**DNA topoisomerase 1 (topA), Pseudomonas putida**

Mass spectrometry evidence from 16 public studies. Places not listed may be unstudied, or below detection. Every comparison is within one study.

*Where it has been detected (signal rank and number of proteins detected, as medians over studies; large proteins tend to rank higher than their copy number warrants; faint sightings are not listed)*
- cultured cells — #450 of 2000 (15 studies, middle half 360 to 520)

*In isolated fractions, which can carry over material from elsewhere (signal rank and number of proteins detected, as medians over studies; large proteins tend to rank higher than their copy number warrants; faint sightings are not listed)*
- cultured cells, membranes — #610 of 2400 (1 study)

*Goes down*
- CRISPRi PP_0812+PP_0815+PP_2136 vs control strain — Pseudomonas putida KT2440 CRISPRi strains engineered for isoprenol production — 1.5× (n=3)